**GLYMA_04G080700, Aspartate aminotransferase, Glycine max**

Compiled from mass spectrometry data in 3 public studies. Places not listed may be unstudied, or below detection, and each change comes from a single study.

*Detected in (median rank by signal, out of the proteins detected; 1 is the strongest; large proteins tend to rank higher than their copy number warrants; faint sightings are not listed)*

- root	#97 of 5500 (1 study)
- radicle	#1500 of 3100 (1 study)
- leaf	#3100 of 7200 (1 study)